**Elongation factor 2 (LOS1_3) in Zea mays**

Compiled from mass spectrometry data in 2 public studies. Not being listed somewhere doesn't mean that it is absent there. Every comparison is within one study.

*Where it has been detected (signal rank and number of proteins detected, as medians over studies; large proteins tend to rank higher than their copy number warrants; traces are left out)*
• embryo	no. 86 of 1700 (1 study)
• callus	no. 210 of 1400 (1 study)
• root	no. 690 of 5200 (1 study)

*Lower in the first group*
• callus induced from immature embryo (one month) vs immature embryo, in callus induced in culture from immature zygotic embryos of maize Tuxpeño VS-535 vs immature zygotic embryos of maize Tuxpeño VS-535: 1.7-fold (n=3)
• callus induced from mature embryo (one month) vs mature embryo, in callus induced in culture from mature zygotic embryos of maize Tuxpeño VS-535 vs mature zygotic embryos of maize Tuxpeño VS-535: 1.6-fold (n=3)